# Danio rerio bag6 – BCL2-associated athanogene 6 [A0A2R8QDI1]

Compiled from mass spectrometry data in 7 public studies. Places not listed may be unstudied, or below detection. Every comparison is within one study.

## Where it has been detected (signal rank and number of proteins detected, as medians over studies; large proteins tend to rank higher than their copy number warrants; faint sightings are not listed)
- PAC2 cells | #830 of 6400 (1 study)
- retina | #450 of 1300 (1 study)
- embryo | #990 of 3800 (1 study)
- ventricle | #1700 of 5000 (1 study)
- atrium | #1800 of 5300 (1 study)
- larva | #3100 of 6000 (1 study)
- liver | #3400 of 5200 (1 study)
- larval trunk | #3800 of 5700 (1 study)